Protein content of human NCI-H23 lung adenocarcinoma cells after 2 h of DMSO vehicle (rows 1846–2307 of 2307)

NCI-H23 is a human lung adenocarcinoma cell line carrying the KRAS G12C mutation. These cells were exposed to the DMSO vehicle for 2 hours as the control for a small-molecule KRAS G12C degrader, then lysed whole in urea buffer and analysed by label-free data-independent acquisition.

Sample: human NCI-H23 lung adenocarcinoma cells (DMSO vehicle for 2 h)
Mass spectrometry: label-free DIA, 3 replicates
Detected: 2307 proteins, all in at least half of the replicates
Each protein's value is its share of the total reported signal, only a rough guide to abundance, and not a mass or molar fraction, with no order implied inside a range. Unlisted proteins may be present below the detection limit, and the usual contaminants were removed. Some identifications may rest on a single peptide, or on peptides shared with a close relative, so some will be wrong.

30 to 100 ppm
ACAA2 [P42765]
ACOT9 [Q9Y305]
ACSL4 [O60488]
ADPRS [Q9NX46]
AKR1A1 [P14550]
ALDH4A1 [P30038]
ALG11 [Q2TAA5]
APPL1 [Q9UKG1]
ARL2 [P36404]
ARMT1 [Q9H993]
ATP2B1/ATP2B4 [P20020]
ATP5MK [Q96IX5]
ATP6V1C1 [P21283]
ATP6V1E1 [P36543]
B4GALT1 [P15291]
C11orf68 [Q9H3H3]
C5orf22 [Q49AR2]
CACTIN [Q8WUQ7]
CASP6 [P55212]
CCDC47 [Q96A33]
CD47 [Q08722]
CD81 [P60033]
CDC34 [P49427]
CDCA8 [Q53HL2]
CFL2 [Q9Y281]
CHD1L [Q86WJ1]
CHMP4A [Q9BY43]
CLASP1/CLASP2 [Q7Z460]
CLIC4 [Q9Y696]
CLINT1 [Q14677]
CMTR1 [Q8N1G2]
CNOT9 [Q92600]
COASY [Q13057]
COMMD6 [Q7Z4G1]
COPS6 [Q7L5N1]
CTDP1 [Q9Y5B0]
CUL2 [Q13617]
DCAF8 [Q5TAQ9]
DCTN4 [Q9UJW0]
DDAH2 [O95865]
DHCR7 [Q9UBM7]
DHX16 [O60231]
DHX36 [Q9H2U1]
DNAJC11 [Q9NVH1]
DPH1 [Q9BZG8]
DPH2 [Q9BQC3]
DPYS/DPYSL3/CRMP1 [Q14117]
DYNC1LI1 [Q9Y6G9]
DYNC1LI2 [O43237]
EHD4 [Q9H223]
ELOVL1 [Q9BW60]
ENOPH1 [Q9UHY7]
EXOSC8 [Q96B26]
FADD [Q13158]
GDI1 [P31150]
GEMIN4 [P57678]
GEMIN6 [Q8WXD5]
GLMN [Q92990]
GNAS [P63092]
GNE [Q9Y223]
GOLGA2 [Q08379]
GTF2F2 [P13984]
GTF3C1 [Q12789]
GTF3C2 [Q8WUA4]
GTF3C4 [Q9UKN8]
HEXB [P07686]
IARS2 [Q9NSE4]
IDH2 [P48735]
IDH3A [P50213]
IDI1 [Q13907]
IMPA1 [P29218]
INF2 [Q27J81]
INTS3 [Q68E01]
ITGA5 [P08648]
ITGAE [P38570]
KIFC1 [Q9BW19]
KLC4/KLC2/KLC1 [Q9NSK0]
LAMTOR3 [Q9UHA4]
LEMD2 [Q8NC56]
LIG3 [P49916]
LSM1 [O15116]
MAP1S [Q66K74]
MED1 [Q15648]
METTL2B [Q6P1Q9]
MLEC [Q14165]
MON2 [Q7Z3U7]
MOV10 [Q9HCE1]
MRPL37 [Q9BZE1]
MRPL41 [Q8IXM3]
MRPL43 [Q8N983]
MRPL58 [Q14197]
MRPS2 [Q9Y399]
MRPS31 [Q92665]
MTRR [Q9UBK8]
MTX2 [O75431]
NAGK [Q9UJ70]
NCBP1 [Q09161]
NCBP3 [Q53F19]
NCDN [Q9UBB6]
NDUFB1 [O75438]
NDUFS8 [O00217]
NEK9 [Q8TD19]
NELFE [P18615]
NFS1 [Q9Y697]
NFU1 [Q9UMS0]
NFYC [Q13952]
NHP2 [Q9NX24]
NIT1 [Q86X76]
NKRF [O15226]
NLRP2 [Q9NX02]
NOL9 [Q5SY16]
NUCB2 [P80303]
NUP210 [Q8TEM1]
NUP58 [Q9BVL2]
NUP88 [Q99567]
NXN [Q6DKJ4]
OGA [O60502]
PABPC3 [Q9H361]
PANK4 [Q9NVE7]
PBK [Q96KB5]
PDCD6 [O75340]
PDHX [O00330]
PDLIM1 [O00151]
PDXP [Q96GD0]
PHAX [Q9H814]
PICALM/SNAP91 [Q13492]
PIN4 [Q9Y237]
PITPNB [P48739]
PLAA [Q9Y263]
POLR1A [O95602]
POLR1G [O15446]
POP1 [Q99575]
PPIH [O43447]
PPP6C [O00743]
PWP2 [Q15269]
PYCR3 [Q53H96]
PYGO2 [Q9BRQ0]
QTRT2 [Q9H974]
RAB12 [Q6IQ22]
RABEPK [Q7Z6M1]
RB1 [P06400]
RBM10 [P98175]
RELA [Q04206]
RIC8A [Q9NPQ8]
RIPK1 [Q13546]
RNASEH2A [O75792]
RNF2 [Q99496]
ROCK2/ROCK1 [O75116]
RPL38 [P63173]
RTCB [Q9Y3I0]
RTKN [Q9BST9]
SAAL1 [Q96ER3]
SAR1B [Q9Y6B6]
SHPK [Q9UHJ6]
SLC25A24 [Q6NUK1]
SLC38A1 [Q9H2H9]
SLC4A1AP [Q9BWU0]
SLK/STK10 [Q9H2G2]
SMYD5 [Q6GMV2]
SNAP23 [O00161]
SPATS2L [Q9NUQ6]
SPC25 [Q9HBM1]
SQSTM1 [Q13501]
SRP19 [P09132]
STK4 [Q13043]
STRN [O43815]
SUCLG2 [Q96I99]
SUGT1 [Q9Y2Z0]
SWAP70 [Q9UH65]
SYNE1 [Q8NF91]
TBC1D23 [Q9NUY8]
TCAF1 [Q9Y4C2]
TEX10 [Q9NXF1]
THOC6 [Q86W42]
TIMM10 [P62072]
TJP1 [Q07157]
TM9SF2 [Q99805]
TMEM165 [Q9HC07]
TMEM263 [Q8WUH6]
TOMM22 [Q9NS69]
TPMT [P51580]
TPRKB [Q9Y3C4]
TRIM47 [Q96LD4]
TRIT1 [Q9H3H1]
TRMT1 [Q9NXH9]
UGDH [O60701]
USP19 [O94966]
USP9X [Q93008]
VAPB [O95292]
XPNPEP1 [Q9NQW7]
YIF1B [Q5BJH7]

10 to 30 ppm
ACAT2 [Q9BWD1]
ADPGK [Q9BRR6]
AGO1/AGO2/AGO4/… [Q9UL18]
AKR7A2 [O43488]
ANAPC1 [Q9H1A4]
ANKRD28 [O15084]
AP3M1 [Q9Y2T2]
ARFGEF2/ARFGEF1 [Q9Y6D5]
ATG4B [Q9Y4P1]
ATP2C1 [P98194]
ATP6V1G1 [O75348]
ATP6V1H [Q9UI12]
BRI3BP [Q8WY22]
C8orf33 [Q9H7E9]
CAPN1 [P07384]
CARM1 [Q86X55]
CASP7 [P55210]
CCNK [O75909]
CDC73 [Q6P1J9]
CDK5 [Q00535]
CDK5RAP3 [Q96JB5]
CELF1 [Q92879]
CENPH [Q9H3R5]
CEP170 [Q5SW79]
CHD6/CHD9/CHD7/… [Q8TD26]
CHEK1 [O14757]
CHMP3 [Q9Y3E7]
CLP1 [Q92989]
CLPTM1 [O96005]
CNOT2 [Q9NZN8]
CNOT3 [O75175]
COMMD3 [Q9UBI1]
CPNE3/CPNE6/CPNE9/… [O75131]
CRABP2 [P29373]
CSRP1 [P21291]
CTNND1 [O60716]
CWC22 [Q9HCG8]
CWC27 [Q6UX04]
CYRIB [Q9NUQ9]
DBI [P07108]
DDX41 [Q9UJV9]
DDX51 [Q8N8A6]
DIS3L2 [Q8IYB7]
DOHH [Q9BU89]
DPY30 [Q9C005]
ECI1 [P42126]
ECI2 [O75521]
EID3/NSMCE4A [Q8N140]
EIF4E2 [O60573]
ELOA [Q14241]
EMC3 [Q9P0I2]
ERAL1 [O75616]
ERCC6L [Q2NKX8]
ERO1A [Q96HE7]
ESF1 [Q9H501]
EXOC4 [Q96A65]
FAM120A [Q9NZB2]
FANCI [Q9NVI1]
FHOD1 [Q9Y613]
FLAD1 [Q8NFF5]
FTO [Q9C0B1]
GATC [O43716]
GATD1 [Q8NB37]
GCC2 [Q8IWJ2]
GCLC [P48506]
GIPC1 [O14908]
GNA13 [Q14344]
GRK3/GRK2 [P35626]
GTF3C5 [Q9Y5Q8]
HDAC2/HDAC1 [Q92769]
HDHD5 [Q9BXW7]
HLA-B/HLA-E [P01889]
HPCAL1/NCALD/HPCA [P37235]
HSDL2 [Q6YN16]
HSPA4L [O95757]
IFRD2 [Q12894]
INTS6L/INTS6 [Q5JSJ4]
ITGA3 [P26006]
ITGB5 [P18084]
KEAP1 [Q14145]
KNTC1 [P50748]
LDAH [Q9H6V9]
LRWD1 [Q9UFC0]
LSM4 [Q9Y4Z0]
LUC7L [Q9NQ29]
LUZP1 [Q86V48]
LYRM4 [Q9HD34]
MAEA [Q7L5Y9]
MARS2 [Q96GW9]
MED24 [O75448]
MEMO1 [Q9Y316]
METTL13 [Q8N6R0]
MIB1 [Q86YT6]
MINPP1 [Q9UNW1]
MOCS3 [O95396]
MPHOSPH10 [O00566]
MRPL11 [Q9Y3B7]
MRPL27 [Q9P0M9]
MRPL46 [Q9H2W6]
MRPS22 [P82650]
MTO1 [Q9Y2Z2]
MYL1/MYL3 [P05976]
MYO1B [O43795]
MZT2B/MZT2A [Q6NZ67]
NAA30 [Q147X3]
NCKAP1 [Q9Y2A7]
NDEL1/NDE1 [Q9GZM8]
NDUFA4 [O00483]
NDUFA8 [P51970]
NDUFB4 [O95168]
NECTIN2 [Q92692]
NEDD4L [Q96PU5]
NOC4L [Q9BVI4]
NPC2 [P61916]
NUDCD3 [Q8IVD9]
NUP133 [Q8WUM0]
NUP160 [Q12769]
NUP214 [P35658]
OBSL1 [O75147]
OGT [O15294]
OR10Q1 [Q8NGQ4]
ORC5 [O43913]
OSBPL11/OSBPL10 [Q9BXB4]
PAAF1 [Q9BRP4]
PDIA5 [Q14554]
PGM2 [Q96G03]
PGP [A6NDG6]
PHF5A [Q7RTV0]
PIGO [Q8TEQ8]
POGZ [Q7Z3K3]
POLE [Q07864]
PPFIA4/PPFIA2/PPFIA1/… [O75335]
PPFIBP1 [Q86W92]
PPIC [P45877]
PPP1R12A [O14974]
PPP2R1B [P30154]
PRAF2 [O60831]
PRIM2 [P49643]
PROCR [Q9UNN8]
PTRH2 [Q9Y3E5]
RANBP3 [Q9H6Z4]
RBBP5 [Q15291]
RBM34 [P42696]
RBM5 [P52756]
RDH10 [Q8IZV5]
RELCH [Q9P260]
RETSAT [Q6NUM9]
RHOT2 [Q8IXI1]
RIF1 [Q5UIP0]
RIN1 [Q13671]
RPAP1 [Q9BWH6]
RPAP3 [Q9H6T3]
RPP30 [P78346]
RPRD2 [Q5VT52]
RPS6KA1 [Q15418]
RUFY1 [Q96T51]
SAMHD1 [Q9Y3Z3]
SCAF1 [Q9H7N4]
SCYL2 [Q6P3W7]
SEC23B [Q15437]
SEC24B [O95487]
SEC61B [P60468]
SEH1L [Q96EE3]
SENP3 [Q9H4L4]
SERPINB8 [P50452]
SF3B5 [Q9BWJ5]
SGPL1 [O95470]
SLAIN2 [Q9P270]
SLC12A2 [P55011]
SLC16A3 [O15427]
SLC2A14/SLC2A3 [Q8TDB8]
SLC39A14 [Q15043]
SLC4A7 [Q9Y6M7]
SLC7A1 [P30825]
SLX9 [Q9NSI2]
SMN1 [Q16637]
SNAP29 [O95721]
SNTB2 [Q13425]
SNX24 [Q9Y343]
SRGAP1/SRGAP2 [Q7Z6B7]
SRSF10 [O75494]
STAG2 [Q8N3U4]
STRIP2/STRIP1 [Q9ULQ0]
STRN4 [Q9NRL3]
STXBP2 [Q15833]
SUMF2 [Q8NBJ7]
SUPV3L1 [Q8IYB8]
SVIL [O95425]
TAB1 [Q15750]
TAF15 [Q92804]
TAOK1/TAOK3 [Q7L7X3]
TFPI2 [P48307]
THOC3 [Q96J01]
TMBIM6 [P55061]
TMED5 [Q9Y3A6]
TMEM167A [Q8TBQ9]
TMEM205 [Q6UW68]
TMEM43 [Q9BTV4]
TMTC3 [Q6ZXV5]
TONSL [Q96HA7]
TP53RK [Q96S44]
TPP1 [Q5IS74]
TRAPPC1 [Q9Y5R8]
TRAPPC5 [Q8IUR0]
TSEN34 [Q9BSV6]
TTI2 [Q6NXR4]
TUBAL3 [A6NHL2]
TUBB4A [P04350]
UBE2T [Q9NPD8]
UBE3A [Q05086]
UBE4B [O95155]
UBQLN2 [Q9UHD9]
UBR5 [O95071]
UCK1/UCK2 [Q9HA47]
UFC1 [Q9Y3C8]
UNC119B/UNC119 [A6NIH7]
UQCC1 [Q9NVA1]
USP24 [Q9UPU5]
VPS33A [Q96AX1]
VPS45 [Q9NRW7]
VPS53 [Q5VIR6]
WDR70 [Q9NW82]
WNK2/WNK1/WNK4 [Q9Y3S1]
WRNIP1 [Q96S55]
WTAP [Q15007]
XRCC1 [P18887]
ZC3H18 [Q86VM9]
ZFAND5 [O76080]
ZNF326 [Q5BKZ1]
ZNRD2 [O60232]
ZW10 [O43264]
ZWILCH [Q9H900]

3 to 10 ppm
AP1S1 [P61966]
AP4S1 [Q9Y587]
ASB6 [Q9NWX5]
ATG9B/ATG9A [Q674R7]
BAZ2A [Q9UIF9]
BCL2L13 [Q9BXK5]
CCDC22 [O60826]
CD9 [P21926]
CENPF [P49454]
CKAP2 [Q8WWK9]
CMBL [Q96DG6]
DHX38 [Q92620]
DIP2B [Q9P265]
DNAJC17 [Q9NVM6]
DNAJC21 [Q5F1R6]
ESPL1 [Q14674]
GLG1 [Q92896]
H1-3 [P16402]
IGF2BP2 [Q9Y6M1]
KRI1 [Q8N9T8]
LEMD3 [Q9Y2U8]
MAIP1 [Q8WWC4]
MAPK8 [P45983]
MCOLN3 [Q8TDD5]
MTIF2 [P46199]
NDUFAF4 [Q9P032]
PIGK [Q92643]
PKN1/PKN3/PKN2 [Q16512]
PPOX [P50336]
PTPN2 [P17706]
RAB3A/RAB3D [P20336]
SMARCD2 [Q92925]
SMPD4 [Q9NXE4]
SPIRE1 [Q08AE8]
TKFC [Q3LXA3]
UBE2O [Q9C0C9]
UBQLN1 [Q9UMX0]
UCHL5 [Q9Y5K5]
VIPAS39 [Q9H9C1]